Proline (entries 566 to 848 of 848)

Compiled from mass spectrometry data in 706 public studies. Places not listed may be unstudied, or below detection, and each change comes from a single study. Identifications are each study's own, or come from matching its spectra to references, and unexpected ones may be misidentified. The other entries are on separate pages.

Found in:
• tadpole (Xenopus tropicalis) [1 study]
• tail (Xenopus tropicalis) [1 study]
• whole tadpole (Xenopus tropicalis) [1 study]
• several tissues (Zea mays) [1 study]
• endosperm (Zea mays) [1 study]
• leaf (Zea mays with Cochliobolus heterostrophus) [1 study]
• edible part (Zea mays) [1 study]
• gut (microbial community with Mus musculus) [1 study]
• small intestine contents (microbial community with Mus musculus) [1 study]
• cecal contents (microbial community with Mus musculus) [1 study]
• feces (microbial community) [1 study]
• sewage sludge (microbial community) [1 study]
• stromatolite mat (microbial community) [1 study]
• dental plaque (microbial community with Homo sapiens) [1 study]
• cecal microbiota (microbial community) [1 study]
• open ocean surface seawater (microbial community) [1 study]
• sea ice (microbial community) [1 study]
• feces (microbial community with Canis lupus familiaris) [1 study]
• lake water (microbial community) [1 study]
• open ocean seawater (microbial community) [1 study]
• coastal seawater (microbial community) [1 study]
• cultured cells (microbial community) [1 study]
• oceanic water column (microbial community) [1 study]
• surface seawater (microbial community) [1 study]

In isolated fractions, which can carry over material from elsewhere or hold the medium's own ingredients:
• culture medium (Mus musculus) [3 studies]
• culture medium (Homo sapiens) [2 studies]
• HL-1 cells, culture medium (Mus musculus) [2 studies]
• cultured cells, culture medium (Acinetobacter johnsonii) [1 study]
• cultured cells, culture medium (Acinetobacter radioresistens) [1 study]
• cultured cells, culture medium (Acutalibacter muris) [1 study]
• cultured cells, culture medium (Akkermansia muciniphila) [1 study]
• egg, polar extract (Apis mellifera) [1 study]
• leaf, apoplastic fluid (Arabidopsis thaliana) [1 study]
• cultured cells, culture medium (Bacteroides caecimuris) [1 study]
• cultured cells, culture medium (Bifidobacterium animalis) [1 study]
• cultured cells, culture medium (Blautia coccoides) [1 study]
• cultured cells, culture medium (Clostridium innocuum) [1 study]
• cultured cells, culture medium (Eggerthella lenta) [1 study]
• cultured cells, culture medium (Enterocloster clostridioformis) [1 study]
• cultured cells, culture medium (Enterococcus faecalis) [1 study]
• cultured cells, culture medium (Escherichia coli) [1 study]
• cultured cells, culture medium (Flavonifractor plautii) [1 study]
• BeWo cells, culture medium (Homo sapiens) [1 study]
• breast milk, fat fraction (Homo sapiens) [1 study]
• breast milk, skim fraction (Homo sapiens) [1 study]
• endometrial mesenchymal stem cells, culture medium (Homo sapiens) [1 study]
• HT-29 cells, culture medium (Homo sapiens) [1 study]
• Caco-2 cells, culture medium (Homo sapiens) [1 study]
• cardiac fibroblasts, culture medium (Homo sapiens) [1 study]
• BT-474 cells, culture medium (Homo sapiens) [1 study]
• CAR-T cells, culture medium (Homo sapiens) [1 study]
• erythrocyte culture medium, culture medium (Homo sapiens) [1 study]
• erythrocyte culture medium, culture medium (Homo sapiens with Babesia divergens) [1 study]
• lymphoblastoid cell lines, culture medium (Homo sapiens) [1 study]
• neural progenitor cells, culture medium (Homo sapiens) [1 study]
• cultured cells, culture medium (Limosilactobacillus reuteri) [1 study]
• cultured cells, culture medium (Muribaculum intestinale) [1 study]
• C2C12 myotubes, culture medium (Mus musculus) [1 study]
• heart interstitial fluid, interstitial fluid (Mus musculus) [1 study]
• kidney interstitial fluid, interstitial fluid (Mus musculus) [1 study]
• liver interstitial fluid, interstitial fluid (Mus musculus) [1 study]
• lung interstitial fluid, interstitial fluid (Mus musculus) [1 study]
• mesenchymal stem cells, cytosol (Mus musculus) [1 study]
• mesenchymal stem cells, mitochondria (Mus musculus) [1 study]
• brain, tissue homogenate supernatant (Mus musculus with Staphylococcus aureus) [1 study]
• galea, tissue homogenate supernatant (Mus musculus with Staphylococcus aureus) [1 study]
• periprosthetic tissue, tissue homogenate supernatant (Mus musculus with Staphylococcus aureus) [1 study]
• cultured cells, culture medium (Streptococcus mutans) [1 study]
• HEC-1-A cells, culture medium (Streptococcus pyogenes with Homo sapiens) [1 study]
• cultured cells, culture medium (Turicimonas muris) [1 study]
• cultured cells, culture medium (Veillonella parvula) [1 study]
• culture medium (microbial community with Mus musculus) [1 study]
• surface seawater, particulate matter (microbial community) [1 study]
• reactor water, culture medium (microbial community) [1 study]

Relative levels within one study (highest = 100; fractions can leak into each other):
• Canis lupus familiaris: ileum 100, duodenum 47, colon 1, rectum 1

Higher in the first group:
• human BIN-67 ovarian cancer cells; glutamine deprivation (24 h) vs untreated: 2.2-fold (n=4)
• plasma of mice bearing WM3000 human melanoma xenografts; LCT-MCT ketogenic diet vs control diet: 1.5-fold (n=12)
• bone marrow-derived macrophages from mice; LPS + IFN-gamma (18 h) vs untreated, in wild-type cells: 1.9-fold (n=4)
• bone marrow-derived macrophages from mice; Hif1a knockout vs wild type, both untreated: 2.4-fold (n=4)
• brains of honeybee workers; workers aged 3 days vs newly emerged workers: 3.6-fold (n=15)
• brains of honeybee workers; workers aged 5 days vs newly emerged workers: 3.7-fold (n=15)
• brains of honeybee workers; nurses aged 7-10 days vs newly emerged workers: 2.5-fold (n=15)
• brains of honeybee workers; new foragers vs newly emerged workers: 4.1-fold (n=11)
• brains of honeybee workers; experienced foragers vs newly emerged workers: 3.2-fold (n=11)
• bronchoalveolar lavage fluid of adult male C57BL/6 mice; bleomycin (2 weeks) vs saline: 1.6-fold (n=6)
• human BT-474 breast cancer cells (intracellular metabolites); 1 uM Fasnall vs untreated: 1.8-fold (n=3)
• human BT-474 breast cancer cells (intracellular metabolites); 5 uM Fasnall vs untreated: 1.8-fold (n=3)
• human BT-474 breast cancer cells (intracellular metabolites); 40 uM Fasnall vs untreated: 1.8-fold (n=3)
• cecal contents of adult C57BL/6 mice; streptomycin treatment vs untreated: 3.9-fold (n=4)
• cecal contents of 129S1/SvImJ mice; vancomycin vs placebo, both on high-fat diet: 4.1-fold (n=4)
• cecal contents of C57BL/6J mice; vancomycin vs placebo, both on high-fat diet: 3.1-fold (n=4)
• cecal contents of C57BL/6 mice; DSS colitis (1.5% DSS for 5 days) vs control: 23-fold (n=5)
• luminal contents of the cecum of C57BL/6 mice; amoxicillin vs vehicle: 2.4-fold (n=6)
• cecal contents of BALB/c mice colonized with a 14-member synthetic human gut microbiota vs cecal contents of germ-free BALB/c mice; 14SM colonization vs germ-free, both on fiber-free diet: 2.2-fold (n=4)
• cerebrospinal fluid of adult NOD-SCID mice; CNS leukemia vs healthy control: 2.9-fold (n=4)
• luminal contents of the colon of C57BL/6 mice; amoxicillin vs vehicle: 2.2-fold (n=5)
• human cells with tetracycline-regulated MYC expression; tetracycline withdrawal (48 h) vs 48 h tetracycline treatment: 2.8-fold (n=3)
• cells of Staphylococcus aureus hVISA strain MM66; VISA mutant 2 vs parent strain MM66: 1.6-fold (n=3)
• cells of Staphylococcus aureus hVISA strain MM66; VISA mutant 3 vs parent strain MM66: 2.3-fold (n=3)
• axenic cultures of the Antarctic sea-ice diatom Nitzschia lecointei; salinity 40 vs salinity 32, at -1 °C: 2-fold (n=3)
• axenic cultures of the Antarctic sea-ice diatom Nitzschia lecointei; salinity 40 vs salinity 32, at 4 °C: 2.6-fold (n=3)
• axenic cultures of the sea-ice diatom Nitzschia lecointei; salinity 41 vs salinity 32, both at -1 °C: 2.1-fold (n=3)
• axenic cultures of the sea-ice diatom Nitzschia lecointei; salinity 41 vs salinity 32, both at 4 °C: 2.5-fold (n=3)
• Saccharomyces cerevisiae cells grown in YPAD medium; rapamycin vs DMSO, wild-type: 1.8-fold (n=4)
• Saccharomyces cerevisiae cells grown in SD medium with leucine; vps27 knockout vs wild-type, both DMSO: 2.1-fold (n=3)
• culture supernatant of Clostridium innocuum grown anaerobically in modified BHI broth vs uninoculated modified BHI broth processed like culture supernatants; Clostridium innocuum culture vs uninoculated medium: 7.4-fold (n=4)
• culture supernatant of Bacteroides caecimuris grown anaerobically in modified BHI broth vs uninoculated modified BHI broth processed like culture supernatants; Bacteroides caecimuris culture vs uninoculated medium: 6.5-fold (n=4)
• culture supernatant of Enterococcus faecalis grown anaerobically in modified BHI broth vs uninoculated modified BHI broth processed like culture supernatants; Enterococcus faecalis culture vs uninoculated medium: 1.6-fold (n=4)
• culture supernatant of Acutalibacter muris grown anaerobically in modified BHI broth vs uninoculated modified BHI broth processed like culture supernatants; Acutalibacter muris culture vs uninoculated medium: 2.4-fold (n=4); this study has 4 more such comparisons
• Escherichia coli BW25113 cells grown in MOPS rich medium vs Escherichia coli BW25113 cells grown in MOPS minimal medium with glucose; MOPS rich medium vs MOPS minimal medium, growth stages pooled: 41-fold (n=12)
• met6 knockout Saccharomyces cerevisiae CEN.PK cells; 4 h methionine removal vs 0 h (methionine-supplemented): 7.5-fold (n=3)
• met6 knockout Saccharomyces cerevisiae CEN.PK cells; 15 h methionine removal vs 0 h (methionine-supplemented): 17-fold (n=3)
• SAM1 SAM2 double-knockout Saccharomyces cerevisiae cells (CEN.PK); 4 h after SAM withdrawal vs 0 h: 2.7-fold (n=3)
• SAM1 SAM2 double-knockout Saccharomyces cerevisiae cells (CEN.PK); 6 h after SAM withdrawal vs 0 h: 3.2-fold (n=3)
• SAM1 SAM2 double-knockout Saccharomyces cerevisiae cells (CEN.PK); 15 h after SAM withdrawal vs 0 h: 2.7-fold (n=3)
• culture medium conditioned by mouse non-small-cell lung cancer tumor-derived cell lines; PolG D256A mutant vs wild-type PolG tumor-derived cell lines: 2.8-fold (n=4)
• anaerobic liquid cultures of Fusobacterium nucleatum (cells and medium); 48 h vs 6 h of growth in Mega medium: 1.6-fold (n=3)
• non-axenic Prochlorococcus MED4 cultures with associated heterotrophic bacteria; high-dose P-SSP7 infection vs no virus, 36 h: 2.8-fold (n=3)
• Ruegeria pomeroyi DSS-3 cells collected on filters from glucose minimal medium cultures; glucose plus homarine vs glucose alone: 1.7-fold (n=3)
• culture medium conditioned by mouse OP9 stromal cells vs DMEM culture medium incubated without cells; stromal cell conditioned medium vs unconditioned medium: 2.7-fold (n=5)
• whole zebrafish embryos at 48 h post-fertilization; 5 nM rotenone vs vehicle (DMSO): 2.3-fold (n=3)
• lineage-depleted erythroid progenitor cells from E14.5 mouse fetal liver, expanded in culture; SHIN1 plus inosine vs SHIN1 alone (48 h): 1.6-fold (n=3)
• esophageal mucosa tissue from people with or without esophageal squamous cell carcinoma; early stage ESCC tumour vs normal tissue: 1.9-fold (n=16)
• stool of healthy adult volunteers; exclusive enteral nutrition diet vs omnivore diet: 2.4-fold (n=10)
• feces of adult male Swiss Webster mice; Anaerostipes sp. mono-colonization vs germ-free: 1.9-fold (n=8)
• feces of infants and young children; age 2 months vs birth: 2.3-fold (n=40)
• feces of infants and young children; age 6 months vs birth: 2.5-fold (n=40)
• feces of adult male C57BL/6 mice; Altered Schaedler flora colonization vs germ-free: 4.9-fold (n=6)
• flag leaves of bread wheat cultivar Sonalika; high temperature vs control temperature, 7 days: 7.6-fold (n=6)
• flag leaves of stay-green bread wheat genotype; high temperature vs control temperature, 10 days: 2.2-fold (n=6)
• gastrocnemius muscle of 11-week-old male C57BL/6J mice; 7 days hindlimb immobilization vs control: 1.6-fold (n=4)
• gastrocnemius muscle of 4-month-old male C57BL/6J mice; 48 h fasting vs control: 1.6-fold (n=4)
• human HCT-116 colorectal cancer cells, aqueous-phase metabolite extract; anoxia (0.1% O2) vs normoxia (21% O2): 2.7-fold (n=10)
• human HCT-116 colorectal cancer cells, aqueous-phase metabolite extract; anoxia (0.1% O2) vs hypoxia (2% O2): 1.6-fold (n=10)
• heart tissue of mice; CHCHD10 S55L mutant vs wild type at 125 days: 2.8-fold (n=6)
• heart tissue of mice; CHCHD10 S55L mutant vs wild type at 225 days: 3.7-fold (n=5)
• heart of symptomatic mice; CHCHD10 S59L/+ knock-in vs wild type: 2.1-fold (n=12)
• heart tissue of mice from the R92W-TnT hypertrophic cardiomyopathy model line; R92W-TnT hypertrophic cardiomyopathy mutant vs control: 2-fold (n=8)
• heart ventricle of male mice; Rev-erbα/β cardiomyocyte knockout vs wild type, both on chow diet: 3-fold (n=3)
• heart ventricle of male mice; Rev-erbα/β cardiomyocyte knockout vs wild type, both on high-fat high-sucrose diet: 2-fold (n=3)
• heart ventricles of 10-week-old male mice; ZT18 vs ZT6 in wild type: 2.2-fold (n=3)
• heart ventricles of 10-week-old male mice; ZT18 vs ZT6 in Rev-erb knockout: 2.1-fold (n=3)
• human HEK293T cells; SDHB knockout vs wild type: 9.9-fold (n=6)
• human HEK293T cells; UQCRC1 knockout vs wild type: 2.7-fold (n=6)
• HY19636 mouse pancreatic ductal adenocarcinoma cells; DON vs untreated: 2.2-fold (n=3)
• HY19636 mouse pancreatic ductal adenocarcinoma cells; DRP-104 vs untreated: 1.5-fold (n=3)
• perfusate of isolated pig kidneys perfused normothermically with autologous whole blood; 240 min vs baseline of perfusion, warm ischemia kidneys: 3.1-fold (n=6)
• red blood cell based perfusate of isolated normothermically perfused pig kidneys; 4 h of perfusion vs baseline in control kidneys: 20-fold (n=3)
• red blood cell based perfusate of isolated normothermically perfused pig kidneys; 4 h of perfusion vs baseline in warm ischemia kidneys: 13-fold (n=3)
• red blood cell based perfusate of isolated normothermically perfused pig kidneys; 4 h of perfusion vs baseline in cold ischemia kidneys: 15-fold (n=4)
• perfusate of normothermically perfused human kidneys donated after circulatory death and not used for transplantation; 60 min of perfusion vs baseline, kidneys donated after circulatory death: 5.4-fold (n=4)
• perfusate of normothermically perfused human kidneys donated after circulatory death and not used for transplantation; 2 h of perfusion vs baseline, kidneys donated after circulatory death: 7-fold (n=4)
• perfusate of normothermically perfused human kidneys donated after circulatory death and not used for transplantation; 4 h of perfusion vs baseline, kidneys donated after circulatory death: 7.2-fold (n=4)
• whole 7-day-old zebrafish larvae; ndufs2-/- vs wild type: 3.6-fold (n=3)
• rosette leaves of 3-week-old Arabidopsis thaliana Col-0 (DR5 line) plants; drought for 12 days vs well-watered, wild type: 1.6-fold (n=5)
• rosette leaves of 3-week-old Arabidopsis thaliana Col-0 (DR5 line) plants; drought for 14 days vs well-watered, wild type: 1.8-fold (n=5)
• liver of C57BL/6 mice; day 1 vs day 7 after birth: 2.3-fold (n=3)
• liver of adult mice; iron dextran infusion vs saline infusion, without irradiation: 1.7-fold (n=4)
• liver of mice; chronic 5% CCl4 vs olive oil control: 2-fold (n=6)
• liver of mice; chronic 10% CCl4 vs olive oil control: 2.5-fold (n=6)
• liver of mice; acute 5% CCl4 vs olive oil control: 1.7-fold (n=6)
• lungs of adult female C57BL/6 mice; hyperoxia (>95% O2) vs room air, saline-treated: 2.6-fold (n=3)
• human MCF10A breast epithelial cells with PIK3CA; PIK3CA E545K mutant vs wild type: 1.9-fold (n=5)
• mother bulbs of field-grown Corydalis yanhusuo; maturity period vs expansion period: 1.6-fold (n=3)
• differentiated mouse podocyte cell line cells; Pgc1-alpha overexpression vs Tug1 knockdown alone: 1.7-fold (n=3)
• tumor tissue from people with fibrolamellar carcinoma vs liver tissue from people; primary fibrolamellar carcinoma vs adjacent non-malignant liver: 4.4-fold (n=6)
• roots of hydroponically grown Amaranthus caudatus plants; zinc sulfate (300 µmol/L, 1 week) vs untreated: 2-fold (n=3)
• seeds of cowpea (Vigna unguiculata); germinated 24 h (30 °C, 6 h light, 110% water) vs soaked 5 h: 5.2-fold (n=3)
• seeds of cowpea (Vigna unguiculata); 35 °C vs 25 °C germination, both dark and 80% water: 4.3-fold (n=3)
• seeds of cowpea (Vigna unguiculata); 35 °C vs 25 °C germination, both 12 h light and 140% water: 2.1-fold (n=3)
• seeds of Lens culinaris cv. Anicia; early imbibition at 25°C (12 h) vs dry seeds: 7600-fold (n=3)
• seeds of Lens culinaris cv. Anicia; late (24 h) vs early (12 h) imbibition at 25°C: 4.1-fold (n=3)
• seeds of Lens culinaris cv. Anicia; early imbibition at 30°C (8 h) vs dry seeds: 9400-fold (n=3)
• seeds of Lens culinaris cv. Anicia; late (24 h) vs early (8 h) imbibition at 30°C: 3.8-fold (n=3)
• 12-day-old Arabidopsis thaliana Col-0 seedlings; acc1-5 mutant vs wild type: 2.2-fold (n=7)
• shoots of Arabidopsis thaliana accession Col-0; mild drought vs well watered, both nitrogen sufficient: 4.4-fold (n=7)
• skeletal muscle of BALB/c mice; 5-FU vs untreated, in tumor-bearing mice: 1.8-fold (n=6)
• small intestine of adult mice; cysteine-rich diet vs purified control diet: 1.6-fold (n=7)
• particulate microbial community from surface seawater at a North Pacific station near 19°N; 96 h incubation with 13C7,15N-homarine vs T0 with 13C7,15N-homarine: 1.9-fold (n=3)
• particulate microbial community from surface seawater at an equatorial North Pacific station near 2.6°N; 96 h incubation with 13C7,15N-homarine vs T0 with 13C7,15N-homarine: 2.9-fold (n=3)
• urine from isolated normothermically perfused pig kidneys; 22 h cold ischemia vs no ischemia, urine from second hour of perfusion: 2.4-fold (n=6)
• urine of adults with cholelithiasis vs urine of adults; cholelithiasis with Liver-Gallbladder Damp-Heat syndrome vs healthy: 1.7-fold (n=28)

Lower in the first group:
• human 143B osteosarcoma cells; antimycin and myxothiazol (24 h) vs ethanol vehicle, in ScURA-expressing cells: 2.6-fold (n=3)
• mouse 3T3-L1 cells; MDI differentiation day 2 vs undifferentiated: 4.1-fold (n=3)
• mouse 3T3-L1 cells; MDI differentiation day 4 vs undifferentiated: 4.7-fold (n=3)
• mouse 3T3-L1 cells; MDI differentiation day 8 vs undifferentiated: 6.4-fold (n=3)
• mouse 3T3-L1 cells; day 7 of differentiation vs day 0, control siRNA: 6.1-fold (n=3)
• human 786-M2A clear cell renal carcinoma metastatic cells cultured in Plasmax with 2.5% FBS vs human HK2 renal proximal tubule epithelial cells cultured in Plasmax with 2.5% FBS; 786-M2A ccRCC cells vs HK2 renal epithelial cells: 1.6-fold (n=12)
• human 786-O clear cell renal carcinoma cells cultured in Plasmax with 2.5% FBS vs human HK2 renal proximal tubule epithelial cells cultured in Plasmax with 2.5% FBS; 786-O ccRCC cells vs HK2 renal epithelial cells: 1.6-fold (n=12)
• human A549 lung carcinoma cells; mild starvation medium for 16 h vs control medium: 1.6-fold (n=4)
• blood plasma of healthy adults with overweight or obesity; high-dose glucagon infusion 71 h vs before infusion: 2.4-fold (n=10)
• blood plasma of healthy adults with overweight or obesity; low-dose glucagon vs placebo, both at 71 h of infusion: 1.7-fold (n=10)
• blood plasma of healthy adults with overweight or obesity; high-dose glucagon vs placebo, both at 71 h of infusion: 2.5-fold (n=10)
• plasma of postmenopausal women; depression symptoms vs no depression symptoms, in postmenopausal women: 2.1-fold (n=31)
• serum from adult volunteers vs serum from healthy adult volunteers; trauma patients vs healthy volunteers: 2.2-fold (n=6)
• serum of Brahman calves; 4 days after weaning vs at weaning, in calm male calves: 2.3-fold (n=5)
• serum of 15-month-old male mice; 16 h fast vs fed, wild type: 3.1-fold (n=6)
• serum of 15-month-old male mice; 4 h fast vs fed, wild type: 2.3-fold (n=6)
• serum of 15-month-old male mice; 16 h fast vs fed, SIRT1 overexpression: 3.3-fold (n=7)
• serum of 15-month-old male mice; 4 h fast vs fed, SIRT1 overexpression: 3.6-fold (n=7); this study has 2 more such comparisons
• serum of adult mice; TgLC vs TgL mice after tamoxifen, both fed: 1.7-fold (n=4)
• serum of adult mice; fasted vs fed in TgL mice after tamoxifen: 1.7-fold (n=4)
• serum of adult zebrafish; antimicrobials vs untreated control: 2.7-fold (n=8)
• serum of adults with cholelithiasis vs serum of adults; cholelithiasis with Liver-Gallbladder Damp-Heat syndrome vs healthy: 1.5-fold (n=28)
• bone marrow-derived macrophages differentiated in culture from mice; heat-killed vs live E. coli (6 h), wild type: 7.4-fold (n=7)
• brain of adult zebrafish; antimicrobials vs untreated control: 1.5-fold (n=8)
• human BT-474 breast cancer cells; 20 mM dimethylmalonate vs untreated: 1.7-fold (n=3)
• in vitro differentiated CD4+ T cells from wild-type C57BL/6 mice; Th17 conditions vs no added cytokines, wild type: 1.6-fold (n=3)
• activated splenic naive CD8+ T cells from male C57BL/6J mice, cultured with anti-CD3, anti-CD28 and IL-2 for 24 h; G6pd knockout vs G6pd control: 1.8-fold (n=3)
• cecal contents of 129S1/SvImJ mice; metronidazole vs placebo, both on high-fat diet: 2.6-fold (n=4)
• cecal contents of C57BL/6J mice; metronidazole vs placebo, both on high-fat diet: 3.7-fold (n=4)
• cecal content of cefoperazone-treated adult C57BL/6 mice; 24 h after C. difficile challenge vs before challenge: 3.8-fold (n=7)
• cecal content of cefoperazone-treated adult C57BL/6 mice; 30 h after C. difficile challenge vs before challenge: 4.2-fold (n=7)
• cecal contents of adult male Swiss Webster mice; six-member bacterial community vs germ-free: 7.9-fold (n=9)
• cecal contents of adult male Swiss Webster mice; conventional microbiota vs germ-free: 3.8-fold (n=3)
• cecal contents of adult male Swiss Webster mice; Clostridium sporogenes mono-colonization vs germ-free: 12-fold (n=4)
• cecal contents of BALB/c mice colonized with a 14-member synthetic human gut microbiota; fiber-rich vs fiber-free diet, both colonized with 14SM: 2.6-fold (n=4)
• postmortem cortex of adult human males; Fragile X syndrome vs typically developing: 1.9-fold (n=6)
• colon of mice; 11 Gy irradiation vs not irradiated, both after saline infusion: 1.6-fold (n=4)
• axenic cultures of the sea-ice diatom Nitzschia lecointei; 4 °C vs -1 °C, both at salinity 32: 1.6-fold (n=3)
• Saccharomyces cerevisiae cells grown in synthetic complete medium; GSH1 deletion vs wild type: 1.5-fold (n=5)
• co-culture of Lentilactobacillus kefiri and Lactobacillus kefiranofaciens cells grown in MRS medium; 37 °C vs 30 °C growth temperature: 2.1-fold (n=10)
• Porphyromonas gingivalis ATCC 33277 cells grown in TSB; curcumin vs untreated, 24 h anaerobic growth in TSB: 1.8-fold (n=3)
• eye of adult zebrafish; antimicrobials vs untreated control: 1.7-fold (n=8)
• feces of healthy adult domestic shorthair research cats; clindamycin with placebo (end of 21-day treatment) vs baseline: 2.6-fold (n=4)
• feces of healthy adult domestic shorthair research cats; clindamycin with synbiotic (end of 21-day treatment) vs baseline: 3.4-fold (n=7)
• feces of weaned piglets; day 6 vs day -1 in sham-dosed controls: 4.4-fold (n=4)
• feces of adult male Swiss Webster mice; six-member bacterial community vs germ-free: 7-fold (n=3)
• feces of adult male Swiss Webster mice; conventional microbiota vs germ-free: 2.4-fold (n=3)
• feces of adult male Swiss Webster mice; Clostridium sporogenes mono-colonization vs germ-free: 12-fold (n=4)
• feces of adult male Swiss Webster mice; Citrobacter portucalensis mono-colonization vs germ-free: 2.2-fold (n=8)
• feces of female C57BL/6J mice bearing subcutaneous tumors; high-cellulose purified diet vs low-fiber purified diet, both with anti-PD-1: 2.2-fold (n=6)
• mouse Fh1-/- kidney-derived cell clones CL1 and CL19 vs mouse Fh1fl/fl kidney-derived cells; Fh1 knockout vs Fh1fl/fl, both with non-targeting siRNA: 3.5-fold (n=5)
• gastrocnemius muscle of 11-week-old male C57BL/6J mice; FoxO1 transgenic vs wild type: 1.7-fold (n=4)
• neurosphere cultures of primary glioblastoma cells from mice; mutant IDH1 (NPAI) vs NPA: 1.6-fold (n=4)
• hearts of Sprague-Dawley rats, ex vivo perfused; ischemia-reperfusion injury vs no injury, in sedentary rats: 2.2-fold (n=10)
• human JHOC5 ovarian cancer cells with doxycycline-inducible FDX2 knockout; FDX2 loss (doxycycline withdrawal for 5 days) vs FDX2 expressed (with doxycycline): 1.7-fold (n=4)
• Fh1 floxed mouse kidney epithelial cells expressing Cas9; Fh1 knockout vs Fh1 floxed, both with Cas9 only: 3.2-fold (n=3)
• Fh1 floxed mouse kidney epithelial cells expressing Cas9; Fh1 knockout vs Fh1 floxed, both with Cas9 only: 2.7-fold (n=3)
• red blood cell based perfusate of isolated normothermically perfused pig kidneys; warm ischemia vs control kidneys, at 1 h of perfusion: 2-fold (n=3)
• liver of adult male C57BL/6J mice; continuous isoflurane anesthesia vs cervical dislocation: 1.9-fold (n=8)
• liver of adult male C57BL/6J mice; pentobarbital anesthesia vs cervical dislocation: 1.6-fold (n=8)
• liver of female rats; involution day 4 vs lactation day 10: 1.5-fold (n=4)
• liver of female rats; involution day 6 vs lactation day 10: 1.6-fold (n=5)
• liver of female rats; involution day 8 vs lactation day 10: 1.6-fold (n=5)
• liver of female rats; involution day 10 vs lactation day 10: 1.5-fold (n=4)
• liver of C57BL/6 mice; day 21 vs day 7 after birth: 3.9-fold (n=5)
• liver of C57BL/6 mice; day 28 vs day 7 after birth: 4.7-fold (n=5)
• liver of C57BL/6 mice; day 56 vs day 7 after birth: 5-fold (n=5)
• liver of adult male C57BL/6 mice; daytime feeding vs night feeding, collected at ZT23: 1.8-fold (n=3)
• liver of adult female NSG mice; Fasnall (6 h) vs control: 1.6-fold (n=3)
• human MCF7 breast cancer cells with PIK3CA; PIK3CA E545K mutant vs wild type: 2.2-fold (n=5)
• human MDA-MB-231 breast cancer cells; hSPAR overexpression vs empty vector: 2.8-fold (n=3)
• human MDA-MB-231 breast cancer cells; hSPAR-C overexpression vs empty vector: 3.1-fold (n=3)
• mouse erythroleukemia (MEL) cells; AICAR (500 nM) vs vehicle, both in 2000 nM folic acid: 1.6-fold (n=3)
• mouse erythroleukemia (MEL) cells in culture; 100 nM folic acid for 4 days vs 2,000 nM folic acid: 1.8-fold (n=4)
• mouse erythroleukemia (MEL) cells in culture; 100 nM folic acid for 6 days vs 2,000 nM folic acid: 1.5-fold (n=3)
• cytosolic fraction of mouse bone marrow mesenchymal stem cells, cultured; hypoxia vs normoxia: 1.6-fold (n=4)
• mitochondrial fraction of mouse bone marrow mesenchymal stem cells, cultured; hypoxia vs normoxia: 2-fold (n=4)
• human monocyte-derived macrophages differentiated with M-CSF; Leishmania donovani infection (12 h) vs uninfected: 2.2-fold (n=7)
• skeletal muscle of adult zebrafish; antimicrobials vs untreated control: 2.3-fold (n=9)
• differentiated mouse podocyte cell line cells; Tug1 knockdown vs pLKO control: 1.7-fold (n=3)
• particulate matter from incubated surface seawater microbial community, western Antarctic Peninsula; 3 °C and salinity 21 vs 0 °C and salinity 35: 19-fold (n=3)
• suspended particulate matter from the North Pacific Subtropical Gyre collected on 0.2 um filters; anticyclonic vs cyclonic eddy center, 20 m above deep chlorophyll maximum: 3.1-fold (n=3)
• suspended particulate matter from the North Pacific Subtropical Gyre collected on 0.2 um filters; anticyclonic vs cyclonic eddy center, 10 m below deep chlorophyll maximum: 2.5-fold (n=3)
• shoots of Arabidopsis thaliana accession Bur-0; nitrogen deficiency vs nitrogen sufficient, both well watered: 1.9-fold (n=7)
• shoots of Arabidopsis thaliana accession Cvi-0; nitrogen deficiency vs nitrogen sufficient, both well watered: 1.5-fold (n=7)
• skeletal muscle biopsies from human patients; pancreatic cancer with weight loss (cachexia) vs control: 1.6-fold (n=10)
• white quadriceps muscle of male mice aged 45-50 days; Ndufs4 knockout vs wild type: 1.7-fold (n=19)
• skeletal muscle of BALB/c mice; BST204 100 mg/kg plus 5-FU vs 5-FU alone, in tumor-bearing mice: 1.8-fold (n=6)
• CD11b-positive macrophages isolated from spleen of female mice; Berkeley sickle cell disease vs wild type: 2-fold (n=10)
• urine of fasted male mice; Ndufs4 knockout vs wild type: 2.2-fold (n=25)
• uterine fluid of Holstein dairy cows; cows with metritis vs matched cows without metritis, on the day of metritis diagnosis: 3-fold (n=52)
• whole Caenorhabditis elegans worms; fasting for 4 hours vs fed ad libitum: 1.6-fold (n=3)

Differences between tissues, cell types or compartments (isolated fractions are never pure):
• intestinal contents of healthy adult dogs; colon vs ileum: 24-fold lower (n=6)
• Mus musculus; kidney vs liver: 1.8-fold lower (n=3)
• Mus musculus; kidney vs liver: 2-fold lower (n=3)
• Quercus ilex; leaf vs acorn: 1.7-fold lower (n=3)
• Mus musculus; liver vs kidney: 2-fold higher (n=3)
• Quercus ilex; root vs leaf: 1.8-fold higher (n=3)
• particulate matter from sea-ice meltwater near Palmer Station, western Antarctic Peninsula vs particulate matter from surface seawater near Palmer Station, western Antarctic Peninsula; sea-ice meltwater vs seawater: 14-fold lower (n=3)
• suspended particulate matter from the North Pacific Subtropical Gyre collected on 0.2 um filters; 175 m vs deep chlorophyll maximum: 2.7-fold lower (n=33)
• Mus musculus; tumor interstitial fluid vs plasma: 1.5-fold higher (n=14)